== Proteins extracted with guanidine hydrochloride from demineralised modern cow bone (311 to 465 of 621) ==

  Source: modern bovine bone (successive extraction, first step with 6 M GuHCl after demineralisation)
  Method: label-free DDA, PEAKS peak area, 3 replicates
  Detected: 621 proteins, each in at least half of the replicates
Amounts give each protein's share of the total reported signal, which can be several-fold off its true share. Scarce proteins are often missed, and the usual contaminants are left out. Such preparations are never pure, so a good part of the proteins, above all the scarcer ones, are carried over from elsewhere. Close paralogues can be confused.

{"rank": 311, "gene_name": "HAPLN3", "protein_id": "A5PK97", "protein_name": "HAPLN3 protein", "abundance (ppm)": 3.4}
{"rank": 312, "gene_name": "ITIH1", "protein_id": "A0A3Q1LVM5", "protein_name": "Inter-alpha-trypsin inhibitor heavy chain H1", "abundance (ppm)": 3.4}
{"rank": 313, "gene_name": "RPL23A", "protein_id": "A0A452DJM0", "protein_name": "60S ribosomal protein L23a", "abundance (ppm)": 3.4}
{"rank": 314, "gene_name": "RAB1A", "protein_id": "A1L528", "protein_name": "RAB1A member RAS onco family", "abundance (ppm)": 3.3}
{"rank": 315, "gene_name": "C5", "protein_id": "F1MY85", "protein_name": "Complement C5a anaphylatoxin", "abundance (ppm)": 3.2}
{"rank": 316, "gene_name": "CALR", "protein_id": "P52193", "protein_name": "Calreticulin", "abundance (ppm)": 3.2}
{"rank": 317, "gene_name": "CAPZB", "protein_id": "A0A3Q1LR88", "protein_name": "F-actin-capping protein subunit beta", "abundance (ppm)": 3.2}
{"rank": 318, "gene_name": "EEF1D", "protein_id": "A0A452DIM3", "protein_name": "Elongation factor 1-delta", "abundance (ppm)": 3.2}
{"rank": 319, "gene_name": "AKR1B1", "protein_id": "P16116", "protein_name": "Aldo-keto reductase family 1 member B1", "abundance (ppm)": 3.2}
{"rank": 320, "gene_name": "EMILIN1", "protein_id": "E1BLS8", "protein_name": "Elastin microfibril interfacer 1", "abundance (ppm)": 3.2}
{"rank": 321, "gene_name": "Q862H8", "protein_id": "Q862H8", "protein_name": "Similar to 40S ribosomal protein SA (P40)", "abundance (ppm)": 3.1}
{"rank": 322, "gene_name": "CFI", "protein_id": "A0A3Q1M2A8", "protein_name": "Complement factor I", "abundance (ppm)": 3.1}
{"rank": 323, "gene_name": "PFN2", "protein_id": "Q09430", "protein_name": "Profilin-2", "abundance (ppm)": 3.1}
{"rank": 324, "gene_name": "GPX3", "protein_id": "P37141", "protein_name": "Glutathione peroxidase 3", "abundance (ppm)": 3.1}
{"rank": 325, "gene_name": "PRDX4", "protein_id": "A0A452DI43", "protein_name": "Peroxiredoxin-4", "abundance (ppm)": 3.1}
{"rank": 326, "gene_name": "ECHS1", "protein_id": "Q58DM8", "protein_name": "Enoyl-CoA hydratase, mitochondrial", "abundance (ppm)": 3.1}
{"rank": 327, "gene_name": "AKR1A1", "protein_id": "Q3ZCJ2", "protein_name": "Aldo-keto reductase family 1 member A1", "abundance (ppm)": 3.1}
{"rank": 328, "gene_name": "DDOST", "protein_id": "A6QPY0", "protein_name": "Dolichyl-diphosphooligosaccharide--protein glycosyltransferase 48 kDa subunit", "abundance (ppm)": 3.1}
{"rank": 329, "gene_name": "RPL26", "protein_id": "P61257", "protein_name": "Large ribosomal subunit protein uL24", "abundance (ppm)": 3}
{"rank": 330, "gene_name": "RPL4", "protein_id": "A0A3Q1MM65", "protein_name": "60S ribosomal protein L4", "abundance (ppm)": 3}
{"rank": 331, "gene_name": "A0A3Q1LJT1", "protein_id": "A0A3Q1LJT1", "protein_name": "Ig-like domain-containing protein", "abundance (ppm)": 3}
{"rank": 332, "gene_name": "BLVRB", "protein_id": "A0A3Q1NNJ3", "protein_name": "Flavin reductase (NADPH)", "abundance (ppm)": 2.9}
{"rank": 333, "gene_name": "SFRP4", "protein_id": "Q17QP5", "protein_name": "Secreted frizzled-related protein 4", "abundance (ppm)": 2.9}
{"rank": 334, "gene_name": "LOC100847119", "protein_id": "F1MLW8", "protein_name": "Uncharacterized protein", "abundance (ppm)": 2.9}
{"rank": 335, "gene_name": "SLIT3", "protein_id": "F1MMM6", "protein_name": "Slit guidance ligand 3", "abundance (ppm)": 2.9}
{"rank": 336, "gene_name": "ALDH2", "protein_id": "P20000", "protein_name": "Aldehyde dehydrogenase, mitochondrial", "abundance (ppm)": 2.9}
{"rank": 337, "gene_name": "RPLP0", "protein_id": "Q95140", "protein_name": "Large ribosomal subunit protein uL10", "abundance (ppm)": 2.9}
{"rank": 338, "gene_name": "GPI", "protein_id": "Q3ZBD7", "protein_name": "Glucose-6-phosphate isomerase", "abundance (ppm)": 2.8}
{"rank": 339, "gene_name": "KNG1", "protein_id": "F1MNV5", "protein_name": "Kininogen-1", "abundance (ppm)": 2.8}
{"rank": 340, "gene_name": "RPS24", "protein_id": "Q56JU9", "protein_name": "Small ribosomal subunit protein eS24", "abundance (ppm)": 2.8}
{"rank": 341, "gene_name": "CRP", "protein_id": "C4T8B4", "protein_name": "Pentaxin", "abundance (ppm)": 2.8}
{"rank": 342, "gene_name": "SEPTIN11", "protein_id": "A2VE99", "protein_name": "Septin-11", "abundance (ppm)": 2.7}
{"rank": 343, "gene_name": "CSRP3", "protein_id": "Q4U0T9", "protein_name": "Cysteine and glycine-rich protein 3", "abundance (ppm)": 2.7}
{"rank": 344, "gene_name": "Q2KIU3", "protein_id": "Q2KIU3", "protein_name": "Protein HP-25 homolog 2", "abundance (ppm)": 2.7}
{"rank": 345, "gene_name": "CAPNS1", "protein_id": "A0A3Q1MIY3", "protein_name": "Calpain small subunit 1", "abundance (ppm)": 2.7}
{"rank": 346, "gene_name": "EIF4A1", "protein_id": "Q3SZ54", "protein_name": "Eukaryotic initiation factor 4A-I", "abundance (ppm)": 2.7}
{"rank": 347, "gene_name": "E1BLQ8", "protein_id": "E1BLQ8", "protein_name": "Uncharacterized protein", "abundance (ppm)": 2.7}
{"rank": 348, "gene_name": "MYBPC1", "protein_id": "A6QP89", "protein_name": "MYBPC1 protein", "abundance (ppm)": 2.6}
{"rank": 349, "gene_name": "GLUD1", "protein_id": "P00366", "protein_name": "Glutamate dehydrogenase 1, mitochondrial", "abundance (ppm)": 2.6}
{"rank": 350, "gene_name": "FLNB", "protein_id": "A0A3Q1M0Y7", "protein_name": "Filamin B", "abundance (ppm)": 2.6}
{"rank": 351, "gene_name": "ADK", "protein_id": "F1N468", "protein_name": "Adenosine kinase", "abundance (ppm)": 2.6}
{"rank": 352, "gene_name": "COL15A1", "protein_id": "A0A3Q1MUA3", "protein_name": "Collagen type XV alpha 1 chain", "abundance (ppm)": 2.6}
{"rank": 353, "gene_name": "MYL6B", "protein_id": "Q148H2", "protein_name": "Myosin light chain 6B", "abundance (ppm)": 2.5}
{"rank": 354, "gene_name": "TMEM119", "protein_id": "F1N070", "protein_name": "Transmembrane protein 119", "abundance (ppm)": 2.5}
{"rank": 355, "gene_name": "PNP", "protein_id": "P55859", "protein_name": "Purine nucleoside phosphorylase", "abundance (ppm)": 2.5}
{"rank": 356, "gene_name": "HNRNPK", "protein_id": "A0A3Q1N9S5", "protein_name": "Heterogeneous nuclear ribonucleoprotein K", "abundance (ppm)": 2.5}
{"rank": 357, "gene_name": "A0A3Q1LPH5", "protein_id": "A0A3Q1LPH5", "protein_name": "Gp_dh_N domain-containing protein", "abundance (ppm)": 2.4}
{"rank": 358, "gene_name": "RPS26", "protein_id": "F1MB60", "protein_name": "40S ribosomal protein S26", "abundance (ppm)": 2.4}
{"rank": 359, "gene_name": "EPB41L2", "protein_id": "A0A3Q1LTY0", "protein_name": "Erythrocyte membrane protein band 4.1 like 2", "abundance (ppm)": 2.4}
{"rank": 360, "gene_name": "ATP5F1C", "protein_id": "P05631", "protein_name": "ATP synthase F(1) complex subunit gamma, mitochondrial", "abundance (ppm)": 2.4}
{"rank": 361, "gene_name": "TUBB2B", "protein_id": "Q6B856", "protein_name": "Tubulin beta-2B chain", "abundance (ppm)": 2.4}
{"rank": 362, "gene_name": "SEC31A", "protein_id": "A0A3Q1N0N9", "protein_name": "SEC31 homolog A COPII coat complex component", "abundance (ppm)": 2.4}
{"rank": 363, "gene_name": "HSPE1", "protein_id": "P61603", "protein_name": "10 kDa heat shock protein, mitochondrial", "abundance (ppm)": 2.3}
{"rank": 364, "gene_name": "PLOD1", "protein_id": "O77588", "protein_name": "Procollagen-lysine,2-oxoglutarate 5-dioxygenase 1", "abundance (ppm)": 2.3}
{"rank": 365, "gene_name": "RPL19", "protein_id": "Q3T0W9", "protein_name": "Large ribosomal subunit protein eL19", "abundance (ppm)": 2.3}
{"rank": 366, "gene_name": "ECH", "protein_id": "Q95KZ6", "protein_name": "Enoyl-CoA hydratase", "abundance (ppm)": 2.3}
{"rank": 367, "gene_name": "Tnnt3", "protein_id": "Q8MKH7", "protein_name": "Troponin T fast skeletal muscle", "abundance (ppm)": 2.3}
{"rank": 368, "gene_name": "RPL14", "protein_id": "Q3T0U2", "protein_name": "Large ribosomal subunit protein eL14", "abundance (ppm)": 2.2}
{"rank": 369, "gene_name": "LOC107131209", "protein_id": "F1MVK1", "protein_name": "Uncharacterized protein", "abundance (ppm)": 2.2}
{"rank": 370, "gene_name": "ANXA4", "protein_id": "P13214", "protein_name": "Annexin A4", "abundance (ppm)": 2.2}
{"rank": 371, "gene_name": "SND1", "protein_id": "Q863B3", "protein_name": "Staphylococcal nuclease domain-containing protein 1", "abundance (ppm)": 2.2}
{"rank": 372, "gene_name": "ORM1", "protein_id": "Q3SZR3", "protein_name": "Alpha-1-acid glycoprotein", "abundance (ppm)": 2.2}
{"rank": 373, "gene_name": "CCDC80", "protein_id": "A0A3Q1N2M1", "protein_name": "Coiled-coil domain containing 80", "abundance (ppm)": 2.2}
{"rank": 374, "gene_name": "ALDH9A1", "protein_id": "F1N2L9", "protein_name": "4-trimethylaminobutyraldehyde dehydrogenase", "abundance (ppm)": 2.2}
{"rank": 375, "gene_name": "ARPC2", "protein_id": "Q3MHR7", "protein_name": "Actin-related protein 2/3 complex subunit 2", "abundance (ppm)": 2.2}
{"rank": 376, "gene_name": "ITIH2", "protein_id": "A0A3Q1LK49", "protein_name": "Inter-alpha-trypsin inhibitor heavy chain H2", "abundance (ppm)": 2.1}
{"rank": 377, "gene_name": "THBS4", "protein_id": "A0A452DJ62", "protein_name": "Thrombospondin-4", "abundance (ppm)": 2.1}
{"rank": 378, "gene_name": "TPT1", "protein_id": "Q5E984", "protein_name": "Translationally-controlled tumor protein", "abundance (ppm)": 2.1}
{"rank": 379, "gene_name": "IDH1", "protein_id": "Q9XSG3", "protein_name": "Isocitrate dehydrogenase [NADP] cytoplasmic", "abundance (ppm)": 2.1}
{"rank": 380, "gene_name": "DNAJC3", "protein_id": "A0A3Q1MFB6", "protein_name": "DnaJ homolog subfamily C member 3", "abundance (ppm)": 2.1}
{"rank": 381, "gene_name": "PLCD1", "protein_id": "P10895", "protein_name": "1-phosphatidylinositol 4,5-bisphosphate phosphodiesterase delta-1", "abundance (ppm)": 2.1}
{"rank": 382, "gene_name": "DDAH2", "protein_id": "Q3SX44", "protein_name": "Putative hydrolase DDAH2", "abundance (ppm)": 2.1}
{"rank": 383, "gene_name": "RNH1", "protein_id": "Q3SZN8", "protein_name": "Ribonuclease inhibitor", "abundance (ppm)": 2.1}
{"rank": 384, "gene_name": "MYO1B", "protein_id": "A0A3Q1LV94", "protein_name": "Myosin IB", "abundance (ppm)": 2.1}
{"rank": 385, "gene_name": "LOC790312", "protein_id": "G3X8C8", "protein_name": "Purine nucleoside phosphorylase", "abundance (ppm)": 2.1}
{"rank": 386, "gene_name": "TPM3", "protein_id": "Q5KR47", "protein_name": "Tropomyosin alpha-3 chain", "abundance (ppm)": 2.1}
{"rank": 387, "gene_name": "VDAC1", "protein_id": "A0A3Q1MJQ7", "protein_name": "Voltage-dependent anion-selective channel protein 1", "abundance (ppm)": 2.1}
{"rank": 388, "gene_name": "A0A3Q1MTI8", "protein_id": "A0A3Q1MTI8", "protein_name": "40S ribosomal protein S25", "abundance (ppm)": 2}
{"rank": 389, "gene_name": "LMNB1", "protein_id": "E1B8N6", "protein_name": "Lamin B1", "abundance (ppm)": 2}
{"rank": 390, "gene_name": "FLNC", "protein_id": "E1BE25", "protein_name": "Filamin C", "abundance (ppm)": 2}
{"rank": 391, "gene_name": "PYCR1", "protein_id": "Q58DT4", "protein_name": "Pyrroline-5-carboxylate reductase 1, mitochondrial", "abundance (ppm)": 2}
{"rank": 392, "gene_name": "G5E513", "protein_id": "G5E513", "protein_name": "Ig mu chain C region", "abundance (ppm)": 2}
{"rank": 393, "gene_name": "TMED10", "protein_id": "Q5E971", "protein_name": "Transmembrane emp24 domain-containing protein 10", "abundance (ppm)": 2}
{"rank": 394, "gene_name": "HNRNPH1", "protein_id": "A0A3Q1LU71", "protein_name": "Heteroous nuclear ribonucleoprotein H1", "abundance (ppm)": 2}
{"rank": 395, "gene_name": "SSR4", "protein_id": "A0A3Q1LSB2", "protein_name": "Translocon-associated protein subunit delta", "abundance (ppm)": 2}
{"rank": 396, "gene_name": "SMOC1", "protein_id": "A0JNE0", "protein_name": "SPARC related modular calcium binding 1", "abundance (ppm)": 2}
{"rank": 397, "gene_name": "RPL26L1", "protein_id": "E1BCF5", "protein_name": "Ribosomal protein L26 like 1", "abundance (ppm)": 1.9}
{"rank": 398, "gene_name": "MYH10", "protein_id": "A0A452DIZ9", "protein_name": "Myosin-10", "abundance (ppm)": 1.9}
{"rank": 399, "gene_name": "GANAB", "protein_id": "A0A3Q1LZU8", "protein_name": "Glucosidase II alpha subunit", "abundance (ppm)": 1.9}
{"rank": 400, "gene_name": "HNRNPA3", "protein_id": "E1BEG2", "protein_name": "Heteroous nuclear ribonucleoprotein A3", "abundance (ppm)": 1.9}
{"rank": 401, "gene_name": "RAB2A", "protein_id": "A0A3Q1MHX8", "protein_name": "RAB2A member RAS onco family", "abundance (ppm)": 1.9}
{"rank": 402, "gene_name": "SERPINA3-7", "protein_id": "A0A0A0MP92", "protein_name": "Serpin A3-7", "abundance (ppm)": 1.9}
{"rank": 403, "gene_name": "PDHB", "protein_id": "P11966", "protein_name": "Pyruvate dehydrogenase E1 component subunit beta, mitochondrial", "abundance (ppm)": 1.9}
{"rank": 404, "gene_name": "CRABP1", "protein_id": "P62964", "protein_name": "Cellular retinoic acid-binding protein 1", "abundance (ppm)": 1.9}
{"rank": 405, "gene_name": "EZR", "protein_id": "P31976", "protein_name": "Ezrin", "abundance (ppm)": 1.8}
{"rank": 406, "gene_name": "PSMA7", "protein_id": "A7E3D5", "protein_name": "Proteasome subunit alpha type", "abundance (ppm)": 1.8}
{"rank": 407, "gene_name": "IQGAP1", "protein_id": "F1MC48", "protein_name": "IQ motif containing GTPase activating protein 1", "abundance (ppm)": 1.7}
{"rank": 408, "gene_name": "EEF1G", "protein_id": "Q1JPA2", "protein_name": "Elongation factor 1-gamma", "abundance (ppm)": 1.7}
{"rank": 409, "gene_name": "CRYZ", "protein_id": "O97764", "protein_name": "Zeta-crystallin", "abundance (ppm)": 1.7}
{"rank": 410, "gene_name": "CAP1", "protein_id": "A6QLB7", "protein_name": "Adenylyl cyclase-associated protein", "abundance (ppm)": 1.7}
{"rank": 411, "gene_name": "GPX7", "protein_id": "A6QLY2", "protein_name": "Glutathione peroxidase 7", "abundance (ppm)": 1.7}
{"rank": 412, "gene_name": "GOT2", "protein_id": "P12344", "protein_name": "Aspartate aminotransferase, mitochondrial", "abundance (ppm)": 1.7}
{"rank": 413, "gene_name": "PTBP1", "protein_id": "Q8WN55", "protein_name": "Polypyrimidine tract-binding protein 1", "abundance (ppm)": 1.7}
{"rank": 414, "gene_name": "PDHA1", "protein_id": "A0A3Q1MI08", "protein_name": "Pyruvate dehydrogenase E1 component subunit alpha", "abundance (ppm)": 1.7}
{"rank": 415, "gene_name": "OXCT1", "protein_id": "Q24JZ7", "protein_name": "Succinyl-CoA:3-ketoacid-coenzyme A transferase", "abundance (ppm)": 1.7}
{"rank": 416, "gene_name": "GPX1", "protein_id": "P00435", "protein_name": "Glutathione peroxidase 1", "abundance (ppm)": 1.7}
{"rank": 417, "gene_name": "C1QTNF6", "protein_id": "A7E2Z1", "protein_name": "C1QTNF6 protein", "abundance (ppm)": 1.7}
{"rank": 418, "gene_name": "COL18A1", "protein_id": "A8E654", "protein_name": "COL18A1 protein", "abundance (ppm)": 1.7}
{"rank": 419, "gene_name": "COX4I1", "protein_id": "P00423", "protein_name": "Cytochrome c oxidase subunit 4 isoform 1, mitochondrial", "abundance (ppm)": 1.7}
{"rank": 420, "gene_name": "RPN1", "protein_id": "A3KN04", "protein_name": "Dolichyl-diphosphooligosaccharide--protein glycosyltransferase subunit 1", "abundance (ppm)": 1.6}
{"rank": 421, "gene_name": "ACTN2", "protein_id": "A0A3Q1M6W4", "protein_name": "Alpha-actinin-2", "abundance (ppm)": 1.6}
{"rank": 422, "gene_name": "VAT1", "protein_id": "F1MUP9", "protein_name": "Vesicle amine transport 1", "abundance (ppm)": 1.6}
{"rank": 423, "gene_name": "FABP3", "protein_id": "P10790", "protein_name": "Fatty acid-binding protein, heart", "abundance (ppm)": 1.6}
{"rank": 424, "gene_name": "P3H1", "protein_id": "A4FUY3", "protein_name": "Procollagen-proline 3-dioxygenase", "abundance (ppm)": 1.6}
{"rank": 425, "gene_name": "RPS17", "protein_id": "A0A140T832", "protein_name": "40S ribosomal protein S17", "abundance (ppm)": 1.6}
{"rank": 426, "gene_name": "TGFB2", "protein_id": "P21214", "protein_name": "Transforming growth factor beta-2 proprotein", "abundance (ppm)": 1.6}
{"rank": 427, "gene_name": "RPL9", "protein_id": "Q3SYR7", "protein_name": "Large ribosomal subunit protein uL6", "abundance (ppm)": 1.6}
{"rank": 428, "gene_name": "CLTC", "protein_id": "F1MPU0", "protein_name": "Clathrin heavy chain", "abundance (ppm)": 1.5}
{"rank": 429, "gene_name": "SEC13", "protein_id": "Q3ZCC9", "protein_name": "Protein SEC13 homolog", "abundance (ppm)": 1.5}
{"rank": 430, "gene_name": "CA2", "protein_id": "P00921", "protein_name": "Carbonic anhydrase 2", "abundance (ppm)": 1.5}
{"rank": 431, "gene_name": "ACSF2", "protein_id": "A0A3Q1M251", "protein_name": "Medium-chain acyl-CoA ligase ACSF2 mitochondrial", "abundance (ppm)": 1.5}
{"rank": 432, "gene_name": "GDI1", "protein_id": "P21856", "protein_name": "Rab GDP dissociation inhibitor alpha", "abundance (ppm)": 1.5}
{"rank": 433, "gene_name": "EEF1B", "protein_id": "Q5E983", "protein_name": "Elongation factor 1-beta", "abundance (ppm)": 1.5}
{"rank": 434, "gene_name": "CTSV", "protein_id": "Q5E998", "protein_name": "Cathepsin L2", "abundance (ppm)": 1.5}
{"rank": 435, "gene_name": "SFPQ", "protein_id": "A0A3Q1LXA1", "protein_name": "Splicing factor proline and glutamine rich", "abundance (ppm)": 1.5}
{"rank": 436, "gene_name": "A0A3Q1MHP8", "protein_id": "A0A3Q1MHP8", "protein_name": "Uncharacterized protein", "abundance (ppm)": 1.5}
{"rank": 437, "gene_name": "TCP1", "protein_id": "G5E531", "protein_name": "T-complex protein 1 subunit alpha", "abundance (ppm)": 1.4}
{"rank": 438, "gene_name": "MAN2B1", "protein_id": "A0A452DI46", "protein_name": "Alpha-mannosidase", "abundance (ppm)": 1.4}
{"rank": 439, "gene_name": "TNNC2", "protein_id": "Q148C2", "protein_name": "Troponin C type 2 (Fast)", "abundance (ppm)": 1.4}
{"rank": 440, "gene_name": "ALDH18A1", "protein_id": "Q2KJH7", "protein_name": "Delta-1-pyrroline-5-carboxylate synthase", "abundance (ppm)": 1.4}
{"rank": 441, "gene_name": "GLOD4", "protein_id": "A7MBI6", "protein_name": "GLOD4 protein", "abundance (ppm)": 1.4}
{"rank": 442, "gene_name": "RPS12", "protein_id": "Q76I81", "protein_name": "Small ribosomal subunit protein eS12", "abundance (ppm)": 1.4}
{"rank": 443, "gene_name": "GPD1", "protein_id": "Q5EA88", "protein_name": "Glycerol-3-phosphate dehydrogenase [NAD(+)], cytoplasmic", "abundance (ppm)": 1.3}
{"rank": 444, "gene_name": "RPL35A", "protein_id": "Q56JY1", "protein_name": "Large ribosomal subunit protein eL33", "abundance (ppm)": 1.3}
{"rank": 445, "gene_name": "GNB1", "protein_id": "A7E3V7", "protein_name": "Guanine nucleotide-binding protein beta-1 subunit", "abundance (ppm)": 1.3}
{"rank": 446, "gene_name": "TMED7", "protein_id": "A4IFT6", "protein_name": "TMED7 protein", "abundance (ppm)": 1.3}
{"rank": 447, "gene_name": "HSP90AB1", "protein_id": "G5E507", "protein_name": "Heat shock protein HSP 90-beta", "abundance (ppm)": 1.3}
{"rank": 448, "gene_name": "NCL", "protein_id": "A0A3Q1LRY6", "protein_name": "Nucleolin", "abundance (ppm)": 1.3}
{"rank": 449, "gene_name": "SEPTIN2", "protein_id": "Q2NKY7", "protein_name": "Septin-2", "abundance (ppm)": 1.2}
{"rank": 450, "gene_name": "LAP3", "protein_id": "P00727", "protein_name": "Cytosol aminopeptidase", "abundance (ppm)": 1.2}
{"rank": 451, "gene_name": "CNN2", "protein_id": "Q3SYU6", "protein_name": "Calponin-2", "abundance (ppm)": 1.2}
{"rank": 452, "gene_name": "SEPTIN9", "protein_id": "A0A3Q1MB56", "protein_name": "Septin 9", "abundance (ppm)": 1.2}
{"rank": 453, "gene_name": "RPL23", "protein_id": "Q3T057", "protein_name": "Large ribosomal subunit protein uL14", "abundance (ppm)": 1.2}
{"rank": 454, "gene_name": "PCBP2", "protein_id": "A0A3Q1M0T4", "protein_name": "Poly(rC) binding protein 2", "abundance (ppm)": 1.2}
{"rank": 455, "gene_name": "GOT1", "protein_id": "P33097", "protein_name": "Aspartate aminotransferase, cytoplasmic", "abundance (ppm)": 1.2}
{"rank": 456, "gene_name": "PCBP1", "protein_id": "A0A452DKH0", "protein_name": "Poly(rC)-binding protein 1", "abundance (ppm)": 1.2}
{"rank": 457, "gene_name": "CAPG", "protein_id": "Q865V6", "protein_name": "Macrophage-capping protein", "abundance (ppm)": 1.2}
{"rank": 458, "gene_name": "UQCRC2", "protein_id": "P23004", "protein_name": "Cytochrome b-c1 complex subunit 2, mitochondrial", "abundance (ppm)": 1.2}
{"rank": 459, "gene_name": "MXRA8", "protein_id": "A0A452DII7", "protein_name": "Matrix remodeling-associated protein 8", "abundance (ppm)": 1.2}
{"rank": 460, "gene_name": "FKBP7", "protein_id": "A6QPJ6", "protein_name": "Peptidylprolyl isomerase", "abundance (ppm)": 1.2}
{"rank": 461, "gene_name": "NPAS2", "protein_id": "A0A452DIW3", "protein_name": "60S ribosomal protein L31", "abundance (ppm)": 1.2}
{"rank": 462, "gene_name": "RPL31", "protein_id": "Q56JX3", "protein_name": "Large ribosomal subunit protein eL31", "abundance (ppm)": 1.2}
{"rank": 463, "gene_name": "ITIH4", "protein_id": "A0A3Q1MA31", "protein_name": "Inter-alpha-trypsin inhibitor heavy chain H4", "abundance (ppm)": 1.2}
{"rank": 464, "gene_name": "CD44", "protein_id": "Q29423", "protein_name": "CD44 antigen", "abundance (ppm)": 1.2}
{"rank": 465, "gene_name": "RTCB", "protein_id": "Q5E9T9", "protein_name": "RNA-splicing ligase RtcB homolog", "abundance (ppm)": 1.2}